Putative poly(3-hydroxyalkanoate) synthase component (phaE) in Nitrososphaera viennensis

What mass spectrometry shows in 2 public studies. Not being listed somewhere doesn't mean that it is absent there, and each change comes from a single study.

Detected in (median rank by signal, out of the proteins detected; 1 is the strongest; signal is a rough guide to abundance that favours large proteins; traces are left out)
cultured cells	no. 270 of 1100 (2 studies)

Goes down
Nitrososphaera viennensis strain EN76 cultures | 0.1 mM vs 2 mM inorganic carbon, with catalase | 1.9x (n=9)
Nitrososphaera viennensis strain EN76 cultures | 0 mM vs 0.25 mM inorganic carbon, with pyruvate | 4.6x (n=5)